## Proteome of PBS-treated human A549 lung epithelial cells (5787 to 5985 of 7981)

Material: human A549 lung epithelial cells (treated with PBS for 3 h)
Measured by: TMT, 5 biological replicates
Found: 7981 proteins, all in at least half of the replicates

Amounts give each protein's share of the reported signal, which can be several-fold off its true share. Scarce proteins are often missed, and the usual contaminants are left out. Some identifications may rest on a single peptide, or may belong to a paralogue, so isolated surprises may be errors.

gene_name	accession	share (ppm)
A0PJ78	0.444882070354874	18
FLCN	Q8NFG4	18
B2RBH5	0.748547489082969	18
FRMPD4	Q14CM0	18
PRKACB	P22694	18
UNC13B	O14795	18
OSBPL10	Q9BXB5	18
NUDT12	Q9BQG2	18
RHOB	P62745	18
ZIC2	O95409	18
GRK2	P25098	18
SLC32A1	Q9H598	18
A6NFW7	0.679988246816846	18
TMCO1	Q9UM00	18
WIPI2	Q9Y4P8	18
SIN3B	O75182	18
L3MBTL3	Q96JM7	18
NISCH	Q9Y2I1	18
C16orf87	Q6PH81	18
LRRC8D	Q7L1W4	18
B2R500	0.874804760036616	18
TAF9	Q16594	18
DYNLT1	P63172	18
GSPT2	Q8IYD1	18
B2R4Y9	0.764541819665443	18
STAT2	P52630	18
SPTBN2	O15020	18
GTPBP3	Q969Y2	18
ALG8	Q9BVK2	18
WIPF1	O43516	18
ZNF106	Q9H2Y7	18
POGLUT1	Q8NBL1	18
SIVA1	O15304	18
MED19	A0JLT2	18
PRNP	P04156	18
UBE2L6	O14933	18
C9orf40	Q8IXQ3	18
MT-ATP6	P00846	18
FAM193A	P78312	18
D3DUL3	0.995946980117544	18
VLDLR	P98155	18
F8A1	P23610	18
GSK3B	P49841	18
hsa:10296	0.884667882261005	17
ZFP36L1	Q07352	17
ORC6	Q9Y5N6	17
MGRN1	O60291	17
BORCS7	Q96B45	17
NXT1	Q9UKK6	17
C4orf33	Q8N1A6	17
ZNF692	Q9BU19	17
hsa:89848	0.633244457077885	17
TLCD3A	Q8TBR7	17
TFAP2A	P05549	17
PTPN14	Q15678	17
SRPK2	P78362	17
B3KW53	0.662982421600337	17
CDKN1B	P46527	17
FBXO2	Q9UK22	17
ZDHHC20	Q5W0Z9	17
C2orf76	Q3KRA6	17
SPP1	P10451	17
STX10	O60499	17
HMGN4	O00479	17
IDS	P22304	17
SRSF8	Q9BRL6	17
CEP78	Q5JTW2	17
MPV17	P39210	17
PTPRA	P18433	17
RAD17	O75943	17
TDRP	Q86YL5	17
SYVN1	Q86TM6	17
NDUFB4	O95168	17
TDRKH	Q9Y2W6	17
AKAP10	O43572	17
VPS41	P49754	17
FAT3	Q8TDW7	17
MYC	P01106	17
MED26	O95402	17
RBM4B	Q9BQ04	17
MAPK8	P45983	17
A8K558	0.773066449688093	17
JAGN1	Q8N5M9	17
SFXN2	Q96NB2	17
ANAPC10	Q9UM13	17
NOCT	Q9UK39	17
0.902693423096841	0.902693423096841	17
SDR39U1	Q9NRG7	17
DAPK1	P53355	17
RANBP6	O60518	17
PROCR	Q9UNN8	17
WDR54	Q9H977	17
MOB3A	Q96BX8	17
hsa:147007	0.863672569854388	17
TIMM29	Q9BSF4	17
COX16	Q9P0S2	17
EMB	Q6PCB8	17
ERVK3-1	B3KNS4	17
PRDM10	Q9NQV6	17
RABL2B	Q9UNT1	17
ZFAND2B	Q8WV99	17
H1-4	P10412	17
PDF	Q9HBH1	17
EEF1AKMT1	Q8WVE0	17
BLTP3A	Q6BDS2	17
ERF	P50548	17
ABL2	P42684	17
HLA-H	P01893	17
TOMM7	Q9P0U1	17
ENGASE	Q8NFI3	17
NFKBIE	O00221	17
STEAP3	Q658P3	17
NHLRC3	Q5JS37	17
IP6K1	Q92551	17
CEBPZOS	A8MTT3	17
RARS2	Q5T160	17
NMT2	O60551	17
TUBGCP5	Q96RT8	17
SORL1	Q92673	17
SYPL1	Q16563	17
PIGK	Q92643	17
ATRAID	Q6UW56	17
CDKN2C	P42773	17
CDR2	Q01850	17
CMTR2	Q8IYT2	17
RPS19BP1	Q86WX3	17
ZNF581	Q9P0T4	17
hsa:10899	0.875378742319257	17
CTSH	P09668	17
GRB14	Q14449	17
PYROXD1	Q8WU10	16
SLC12A9	Q9BXP2	16
TFPT	P0C1Z6	16
ABTB3	A6QL63	16
C9J778	0.91165466511808	16
REPIN1	Q9BWE0	16
SHROOM2	Q13796	16
MSMO1	Q15800	16
IFI30	P13284	16
BNIP2	Q12982	16
SMARCD3	Q6STE5	16
GPC6	Q9Y625	16
MAP2K6	P52564	16
TRAPPC9	Q96Q05	16
CD58	P19256	16
RNF126	Q9BV68	16
UVRAG	Q9P2Y5	16
CAMSAP3	Q9P1Y5	16
SIGMAR1	Q99720	16
ANKRD50	Q9ULJ7	16
SFXN5	Q8TD22	16
MAP6	Q96JE9	16
A0A087X1I8	0.972486513738341	16
R3HDM2	Q9Y2K5	16
SHKBP1	Q8TBC3	16
BRF1	Q92994	16
MANBA	O00462	16
CNIH4	Q9P003	16
GRB10	Q13322	16
B4DIS9	0.590059222880254	16
TVP23C	Q96ET8	16
PPP3CB	P16298	16
DNAJC24	Q6P3W2	16
SKP2	Q13309	16
HEATR5A	Q86XA9	16
RBX1	P62877	16
GNPTG	Q9UJJ9	16
PRKD2	Q9BZL6	16
FOXP4	Q8IVH2	16
SGPP1	Q9BX95	16
PTP4A2	Q12974	16
LRRC14	Q15048	16
FOXJ3	Q9UPW0	16
hsa:10567	0.896156160830091	16
BEND3	Q5T5X7	16
NUDT19	A8MXV4	16
FGF2	P09038	16
PIGO	Q8TEQ8	16
ABRACL	Q9P1F3	16
HEATR6	Q6AI08	16
TIMM8A	O60220	16
RAD51C	O43502	16
BRI3BP	Q8WY22	16
PAXIP1	Q6ZW49	16
PUS3	Q9BZE2	16
P0C880	P0C880	16
ABCG2	Q9UNQ0	16
TMEM245	Q9H330	16
BLOC1S6	Q9UL45	16
NCK2	O43639	16
ST3GAL1	Q11201	16
ETV6	P41212	16
NHEJ1	Q9H9Q4	16
MARVELD1	Q9BSK0	16
PTGES	O14684	16
ERCC6	Q03468	16
ACOT8	O14734	16
ZNF507	Q8TCN5	16
GDPGP1	Q6ZNW5	16